== Saccharomyces cerevisiae Ubiquitin carboxyl-terminal hydrolase YUH1 (YUH1) ==

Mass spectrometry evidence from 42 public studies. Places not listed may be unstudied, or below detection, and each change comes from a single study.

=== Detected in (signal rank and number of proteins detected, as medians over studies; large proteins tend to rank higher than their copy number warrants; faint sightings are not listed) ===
- colonies [#1200 of 2500 (1 study)]
- meiotic cells [#1300 of 2600 (1 study)]
- cultured cells [#1600 of 3400 (38 studies, middle half 1300 to 2200)]

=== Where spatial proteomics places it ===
- cytosol [yeast cells]

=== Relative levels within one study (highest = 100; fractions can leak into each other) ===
- fractions of cultured cells: cytosol 100, 3,000 g pellet 16, 6,000 g pellet 12, 12,000 g pellet 12, down to 24,000 g pellet 10

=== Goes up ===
- Saccharomyces cerevisiae cells | 42 °C for 60 min vs 25 °C, Hsf1-depleted Msn2/4-deleted cells | quantified only in Mutant pellet 42C (n=3)
- diploid SK1 budding yeast cells | 10 h vs 0 h in sporulation medium | 2.9× (n=3)

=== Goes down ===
- diploid SK1 budding yeast cells | ndt80 deletion vs wild type, both at 10 h in sporulation medium | 1.8× (n=3)
- Saccharomyces cerevisiae cells | ethanol vs glucose as carbon source, wild type | 1.6× (n=4)

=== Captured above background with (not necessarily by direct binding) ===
- streptavidin pull-downs of desthiobiotin-labeled proteins from Saccharomyces cerevisiae cells | DestniID-Odc1 proximity labeling vs empty-vector control | quantified only in DestniID-Odc1 (n=3)